RHTO_01775 Glutamyl-trna synthetase, Rhodotorula toruloides [M7XC25]

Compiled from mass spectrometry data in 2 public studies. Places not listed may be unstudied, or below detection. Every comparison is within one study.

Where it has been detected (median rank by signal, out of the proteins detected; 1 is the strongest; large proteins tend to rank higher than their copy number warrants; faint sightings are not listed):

- cultured cells | rank 1200 of 2800 (1 study)

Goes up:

- Rhodotorula toruloides cells grown on xylose in batch bioreactors; 120 h stationary phase vs 48 h exponential phase: 1.6x (n=3)
- Rhodotorula toruloides cells grown on xylose in batch bioreactors; 168 h late stationary phase vs 48 h exponential phase: 1.6x (n=3)